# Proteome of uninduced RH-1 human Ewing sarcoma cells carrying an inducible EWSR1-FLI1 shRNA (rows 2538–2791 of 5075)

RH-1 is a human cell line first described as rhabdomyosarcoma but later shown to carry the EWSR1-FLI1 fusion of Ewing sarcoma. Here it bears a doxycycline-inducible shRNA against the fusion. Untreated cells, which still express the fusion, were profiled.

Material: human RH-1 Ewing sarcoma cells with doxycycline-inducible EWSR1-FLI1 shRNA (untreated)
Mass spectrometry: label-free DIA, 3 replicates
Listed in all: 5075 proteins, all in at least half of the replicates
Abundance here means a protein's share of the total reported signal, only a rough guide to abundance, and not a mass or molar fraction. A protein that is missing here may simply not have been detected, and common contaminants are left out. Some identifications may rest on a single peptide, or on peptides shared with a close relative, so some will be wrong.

gene	protein_id	protein	share (ppm)
AOX1	Q06278	Aldehyde oxidase	34
ZRANB2	O95218	Zinc finger Ran-binding domain-containing protein 2	34
SACM1L	Q9NTJ5	Phosphatidylinositol-3-phosphatase SAC1	34
UQCRQ	O14949	Cytochrome b-c1 complex subunit 8	33
HGH1	Q9BTY7	Protein HGH1 homolog	33
TMCO1	Q9UM00	Calcium load-activated calcium channel	33
SMNDC1	O75940	Survival of motor neuron-related-splicing factor 30	33
MLH1	P40692	DNA mismatch repair protein Mlh1	33
ITGA1	P56199	Integrin alpha-1	33
GOLPH3	Q9H4A6	Golgi phosphoprotein 3	33
LDHAL6A	Q6ZMR3	L-lactate dehydrogenase A-like 6A	33
TBK1	Q9UHD2	Serine/threonine-protein kinase TBK1	33
MRPL17	Q9NRX2	Large ribosomal subunit protein bL17m	33
GNA13	Q14344	Guanine nucleotide-binding protein subunit alpha-13	33
C11orf98	E9PRG8	Uncharacterized protein C11orf98	33
CHAF1B	Q13112	Chromatin assembly factor 1 subunit B	33
PIK3CD	O00329	Phosphatidylinositol 4,5-bisphosphate 3-kinase catalytic subunit delta isoform	33
ATP6V1E1	P36543	V-type proton ATPase subunit E 1	33
CYTH2	Q99418	Cytohesin-2	33
BCS1L	Q9Y276	Mitochondrial chaperone BCS1	33
GJA1	P17302	Gap junction alpha-1 protein	33
RALA	P11233	Ras-related protein Ral-A	33
BANF1	O75531	Barrier-to-autointegration factor	33
PSAP	P07602	Prosaposin	33
ARIH1	Q9Y4X5	E3 ubiquitin-protein ligase ARIH1	33
TSC2	P49815	Tuberin	33
EXOSC6	Q5RKV6	Exosome complex component MTR3	33
RAB5A	P20339	Ras-related protein Rab-5A	33
INPP4A	Q96PE3	Inositol polyphosphate-4-phosphatase type I A	33
POLR1G	O15446	DNA-directed RNA polymerase I subunit RPA34	33
XRCC1	P18887	DNA repair protein XRCC1	33
DDX10	Q13206	Probable ATP-dependent RNA helicase DDX10	33
TRIM33	Q9UPN9	E3 ubiquitin-protein ligase TRIM33	33
MAPK8IP3	Q9UPT6	C-Jun-amino-terminal kinase-interacting protein 3	33
ARHGAP35	Q9NRY4	Rho GTPase-activating protein 35	33
SLC25A10	Q9UBX3	Mitochondrial dicarboxylate carrier	33
UQCR10	Q9UDW1	Cytochrome b-c1 complex subunit 9	33
PPFIA1	Q13136	Liprin-alpha-1	33
TIGAR	Q9NQ88	Fructose-2,6-bisphosphatase TIGAR	33
VPS51	Q9UID3	Vacuolar protein sorting-associated protein 51 homolog	32
CHD1	O14646	Chromodomain-helicase-DNA-binding protein 1	32
CTBP2	P56545	C-terminal-binding protein 2	32
NCDN	Q9UBB6	Neurochondrin	32
RB1	P06400	Retinoblastoma-associated protein	32
SNX12	Q9UMY4	Sorting nexin-12	32
UBE4A	Q14139	Ubiquitin conjugation factor E4 A	32
FLOT2	Q14254	Flotillin-2	32
NDUFB9	Q9Y6M9	NADH dehydrogenase [ubiquinone] 1 beta subcomplex subunit 9	32
ERGIC3	Q9Y282	Endoplasmic reticulum-Golgi intermediate compartment protein 3	32
KMT2B	Q9UMN6	Histone-lysine N-methyltransferase 2B	32
SUZ12	Q15022	Polycomb protein SUZ12	32
PYCR2	Q96C36	Pyrroline-5-carboxylate reductase 2	32
CD81	P60033	CD81 antigen	32
CASK	O14936	Peripheral plasma membrane protein CASK	32
MRPS18B	Q9Y676	Small ribosomal subunit protein mS40	32
ECD	O95905	Protein ecdysoneless homolog	32
VAC14	Q08AM6	Protein VAC14 homolog	32
LGALSL	Q3ZCW2	Galectin-related protein	32
MYO1B	O43795	Unconventional myosin-Ib	32
TTC1	Q99614	Tetratricopeptide repeat protein 1	32
RAB8A	P61006	Ras-related protein Rab-8A	32
LIG3	P49916	DNA ligase 3	32
MEN1	O00255	Menin	32
NACC1	Q96RE7	Nucleus accumbens-associated protein 1	32
PIP4K2B	P78356	Phosphatidylinositol 5-phosphate 4-kinase type-2 beta	32
RRP9	O43818	U3 small nucleolar RNA-interacting protein 2	32
DSG2	Q14126	Desmoglein-2	32
UBXN6	Q9BZV1	UBX domain-containing protein 6	32
SUPV3L1	Q8IYB8	ATP-dependent RNA helicase SUPV3L1, mitochondrial	32
CASP3	P42574	Caspase-3	32
SNX17	Q15036	Sorting nexin-17	32
NDC1	Q9BTX1	Nucleoporin NDC1	32
AAMP	Q13685	Angio-associated migratory cell protein	32
RPP30	P78346	Ribonuclease P protein subunit p30	32
HSPA6	P17066	Heat shock 70 kDa protein 6	32
UBE2S	Q16763	Ubiquitin-conjugating enzyme E2 S	31
ELOVL5	Q9NYP7	Very long chain fatty acid elongase 5	31
ESYT2	A0FGR8	Extended synaptotagmin-2	31
FLOT1	O75955	Flotillin-1	31
GCC2	Q8IWJ2	GRIP and coiled-coil domain-containing protein 2	31
GOLGA2	Q08379	Golgin subfamily A member 2	31
PELO	Q9BRX2	Protein pelota homolog	31
CEP131	Q9UPN4	Centrosomal protein of 131 kDa	31
NDUFB8	O95169	NADH dehydrogenase [ubiquinone] 1 beta subcomplex subunit 8, mitochondrial	31
MRRF	Q96E11	Ribosome-recycling factor, mitochondrial	31
GKAP1	Q5VSY0	G kinase-anchoring protein 1	31
SENP3	Q9H4L4	Sentrin-specific protease 3	31
MIA2	Q96PC5	Melanoma inhibitory activity protein 2	31
UBE2T	Q9NPD8	Ubiquitin-conjugating enzyme E2 T	31
KIF20A	O95235	Kinesin-like protein KIF20A	31
TMEM63A	O94886	Mechanosensitive cation channel TMEM63A	31
SPC25	Q9HBM1	Kinetochore protein Spc25	31
POLE3	Q9NRF9	DNA polymerase epsilon subunit 3	31
NSD2	O96028	Histone-lysine N-methyltransferase NSD2	31
PWP1	Q13610	Periodic tryptophan protein 1 homolog	31
PGM2L1	Q6PCE3	Glucose 1,6-bisphosphate synthase	31
RAB11FIP1	Q6WKZ4	Rab11 family-interacting protein 1	31
AK5	Q9Y6K8	Adenylate kinase isoenzyme 5	31
DHPS	P49366	Deoxyhypusine synthase	31
ERLIN1	O75477	Erlin-1	31
DHFR	P00374	Dihydrofolate reductase	31
PI4KA	P42356	Phosphatidylinositol 4-kinase alpha	31
TOE1	Q96GM8	Target of EGR1 protein 1	31
ASL	P04424	Argininosuccinate lyase	31
TIPARP	Q7Z3E1	Protein mono-ADP-ribosyltransferase TIPARP	31
DDX20	Q9UHI6	Probable ATP-dependent RNA helicase DDX20	31
PICALM	Q13492	Phosphatidylinositol-binding clathrin assembly protein	31
COL6A3	P12111	Collagen alpha-3(VI) chain	31
NDUFS8	O00217	NADH dehydrogenase [ubiquinone] iron-sulfur protein 8, mitochondrial	31
RBM17	Q96I25	Splicing factor 45	31
MORC3	Q14149	MORC family CW-type zinc finger protein 3	31
DBT	P11182	Lipoamide acyltransferase component of branched-chain alpha-keto acid dehydrogenase complex, mitochondrial	30
DFFA	O00273	DNA fragmentation factor subunit alpha	30
JPH1	Q9HDC5	Junctophilin-1	30
ZC3HC1	Q86WB0	Zinc finger C3HC-type protein 1	30
DERL2	Q9GZP9	Derlin-2	30
RIC1	Q4ADV7	Guanine nucleotide exchange factor subunit RIC1	30
ASS1	P00966	Argininosuccinate synthase	30
SLC41A3	Q96GZ6	Solute carrier family 41 member 3	30
NT5DC2	Q9H857	5'-nucleotidase domain-containing protein 2	30
DPM1	O60762	Dolichol-phosphate mannosyltransferase subunit 1	30
CBR4	Q8N4T8	3-oxoacyl-[acyl-carrier-protein] reductase	30
TXNDC9	O14530	Thioredoxin domain-containing protein 9	30
NARS2	Q96I59	Asparaginyl-tRNA synthetase	30
NEMF	O60524	Ribosome quality control complex subunit NEMF	30
ZNF148	Q9UQR1	Zinc finger protein 148	30
ACOX3	O15254	Peroxisomal acyl-coenzyme A oxidase 3	30
YTHDF3	Q7Z739	YTH domain-containing family protein 3	30
MRPS26	Q9BYN8	Small ribosomal subunit protein mS26	30
CDC123	O75794	Translation initiation factor eIF2 assembly protein	30
ABHD10	Q9NUJ1	Palmitoyl-protein thioesterase ABHD10, mitochondrial	30
SHPK	Q9UHJ6	Sedoheptulokinase	30
TXNL4A	P83876	Thioredoxin-like protein 4A	30
YTHDC1	Q96MU7	YTH domain-containing protein 1	30
SNX27	Q96L92	Sorting nexin-27	30
EEF2K	O00418	Eukaryotic elongation factor 2 kinase	30
DOCK1	Q14185	Dedicator of cytokinesis protein 1	30
TFB2M	Q9H5Q4	Dimethyladenosine transferase 2, mitochondrial	30
GPX7	Q96SL4	Glutathione peroxidase 7	30
CBX8	Q9HC52	Chromobox protein homolog 8	30
LRWD1	Q9UFC0	Leucine-rich repeat and WD repeat-containing protein 1	30
CEP152	O94986	Centrosomal protein of 152 kDa	30
FKBP1A	P62942	Peptidyl-prolyl cis-trans isomerase FKBP1A	30
SARM1	Q6SZW1	NAD(+) hydrolase SARM1	30
MRPL28	Q13084	Large ribosomal subunit protein bL28m	30
VRK2	Q86Y07	Serine/threonine-protein kinase VRK2	30
NOB1	Q9ULX3	RNA-binding protein NOB1	30
NIP7	Q9Y221	60S ribosome subunit biogenesis protein NIP7 homolog	30
MCCC1	Q96RQ3	Methylcrotonoyl-CoA carboxylase subunit alpha, mitochondrial	30
RAB43	Q86YS6	Ras-related protein Rab-43	30
GPSM1	Q86YR5	G-protein-signaling modulator 1	30
CGN	Q9P2M7	Cingulin	30
METTL16	Q86W50	RNA N(6)-adenosine-methyltransferase METTL16	30
CUL4B	Q13620	Cullin-4B	30
AACS	Q86V21	Acetoacetyl-CoA synthetase	29
KIF1A	Q12756	Kinesin-like protein KIF1A	29
PIBF1	Q8WXW3	Progesterone-induced-blocking factor 1	29
AS3MT	Q9HBK9	Arsenite methyltransferase	29
ATP6V1G1	O75348	V-type proton ATPase subunit G 1	29
IPO11	Q9UI26	Importin-11	29
HINT1	P49773	Adenosine 5'-monophosphoramidase HINT1	29
ACTR1B	P42025	Beta-centractin	29
ARMC6	Q6NXE6	Armadillo repeat-containing protein 6	29
HARS2	P49590	Histidine--tRNA ligase, mitochondrial	29
ACSL4	O60488	Long-chain-fatty-acid--CoA ligase 4	29
BRAT1	Q6PJG6	Integrator complex assembly factor BRAT1	29
EEA1	Q15075	Early endosome antigen 1	29
EZH2	Q15910	Histone-lysine N-methyltransferase EZH2	29
SHMT1	P34896	Serine hydroxymethyltransferase, cytosolic	29
TCF20	Q9UGU0	Transcription factor 20	29
ENDOG	Q14249	Endonuclease G, mitochondrial	29
CNOT2	Q9NZN8	CCR4-NOT transcription complex subunit 2	29
GBP2	P32456	Guanylate-binding protein 2	29
BRD3	Q15059	Bromodomain-containing protein 3	29
BUD23	O43709	18S rRNA (guanine-N(7))-methyltransferase	29
NQO2	P16083	Ribosyldihydronicotinamide dehydrogenase [quinone]	29
RAB34	Q9BZG1	Ras-related protein Rab-34	29
EBF3	Q9H4W6	Transcription factor COE3	29
TRMT6	Q9UJA5	tRNA (adenine(58)-N(1))-methyltransferase non-catalytic subunit TRM6	29
RBM19	Q9Y4C8	Probable RNA-binding protein 19	29
DUS3L	Q96G46	tRNA-dihydrouridine(47) synthase [NAD(P)(+)]-like	29
MAP3K7	O43318	Mitogen-activated protein kinase kinase kinase 7	29
MT-ATP6	P00846	ATP synthase F(0) complex subunit a	29
TKFC	Q3LXA3	Triokinase/FMN cyclase	29
ALDH5A1	P51649	Succinate-semialdehyde dehydrogenase, mitochondrial	29
PRPF38A	Q8NAV1	Pre-mRNA-splicing factor 38A	29
FAM171A2	A8MVW0	Protein FAM171A2	29
CAST	P20810	Calpastatin	29
OSTC	Q9NRP0	Oligosaccharyltransferase complex subunit OSTC	29
ANAPC5	Q9UJX4	Anaphase-promoting complex subunit 5	28
SMC5	Q8IY18	Structural maintenance of chromosomes protein 5	28
ASAP1	Q9ULH1	Arf-GAP with SH3 domain, ANK repeat and PH domain-containing protein 1	28
POLE	Q07864	DNA polymerase epsilon catalytic subunit A	28
GLYR1	Q49A26	Cytokine-like nuclear factor N-PAC	28
MFN2	O95140	Mitofusin-2	28
UBQLN2	Q9UHD9	Ubiquilin-2	28
ADAM15	Q13444	Disintegrin and metalloproteinase domain-containing protein 15	28
STK3	Q13188	Serine/threonine-protein kinase 3	28
TAB1	Q15750	TGF-beta-activated kinase 1 and MAP3K7-binding protein 1	28
FAM91A1	Q658Y4	Protein FAM91A1	28
MRPS28	Q9Y2Q9	Small ribosomal subunit protein bS1m	28
EEFSEC	P57772	Selenocysteine-specific elongation factor	28
EXOC6	Q8TAG9	Exocyst complex component 6	28
QTRT1	Q9BXR0	Queuine tRNA-ribosyltransferase catalytic subunit 1	28
DHX38	Q92620	Pre-mRNA-splicing factor ATP-dependent RNA helicase PRP16	28
EXOC3	O60645	Exocyst complex component 3	28
ITPA	Q9BY32	Inosine triphosphate pyrophosphatase	28
UBE4B	O95155	Ubiquitin conjugation factor E4 B	28
ACOX1	Q15067	Peroxisomal acyl-coenzyme A oxidase 1	28
KCNB1	Q14721	Potassium voltage-gated channel subfamily B member 1	28
MGST3	O14880	Glutathione S-transferase 3, mitochondrial	28
HAS1	Q92839	Hyaluronan synthase 1	28
ESCO1	Q5FWF5	N-acetyltransferase ESCO1	28
TRAPPC3	O43617	Trafficking protein particle complex subunit 3	28
MYO1D	O94832	Unconventional myosin-Id	28
ISG15	P05161	Ubiquitin-like protein ISG15	28
TUBGCP2	Q9BSJ2	Gamma-tubulin complex component 2	28
BCL11B	Q9C0K0	B-cell lymphoma/leukemia 11B	28
FARP1	Q9Y4F1	FERM, ARHGEF and pleckstrin domain-containing protein 1	28
PPIL4	Q8WUA2	Peptidyl-prolyl cis-trans isomerase-like 4	28
SDF4	Q9BRK5	45 kDa calcium-binding protein	28
TOMM5	Q8N4H5	Mitochondrial import receptor subunit TOM5 homolog	28
NFU1	Q9UMS0	NFU1 iron-sulfur cluster scaffold homolog, mitochondrial	28
TBC1D13	Q9NVG8	TBC1 domain family member 13	28
TTC27	Q6P3X3	Tetratricopeptide repeat protein 27	28
NUF2	Q9BZD4	Kinetochore protein Nuf2	28
LEMD3	Q9Y2U8	Inner nuclear membrane protein Man1	28
MYO5C	Q9NQX4	Unconventional myosin-Vc	28
ATG3	Q9NT62	Ubiquitin-like-conjugating enzyme ATG3	28
GCDH	Q92947	Glutaryl-CoA dehydrogenase, mitochondrial	27
FNTB	P49356	Protein farnesyltransferase subunit beta	27
PLBD2	Q8NHP8	Putative phospholipase B-like 2	27
MRPS30	Q9NP92	Large ribosomal subunit protein mL65	27
EXOC2	Q96KP1	Exocyst complex component 2	27
RAP1A	P62834	Ras-related protein Rap-1A	27
EFHD2	Q96C19	EF-hand domain-containing protein D2	27
AP1S1	P61966	AP-1 complex subunit sigma-1A	27
PHF14	O94880	PHD finger protein 14	27
SRD5A3	Q9H8P0	Polyprenal reductase	27
BAIAP2	Q9UQB8	BAR/IMD domain-containing adapter protein 2	27
RNASEH2B	Q5TBB1	Ribonuclease H2 subunit B	27
PTPN6	P29350	Tyrosine-protein phosphatase non-receptor type 6	27
C9orf78	Q9NZ63	Splicing factor C9orf78	27
TPD52	P55327	Tumor protein D52	27
VPS45	Q9NRW7	Vacuolar protein sorting-associated protein 45	27
VHL	P40337	von Hippel-Lindau disease tumor suppressor	27
CSTF2	P33240	Cleavage stimulation factor subunit 2	27
ATAD1	Q8NBU5	Outer mitochondrial transmembrane helix translocase	27
LANCL2	Q9NS86	LanC-like protein 2	27
CHD8	Q9HCK8	Chromodomain-helicase-DNA-binding protein 8	27
IER3IP1	Q9Y5U9	Immediate early response 3-interacting protein 1	27
HMOX2	P30519	Heme oxygenase 2	27
EDC3	Q96F86	Enhancer of mRNA-decapping protein 3	27
CDCA7L	Q96GN5	Cell division cycle-associated 7-like protein	27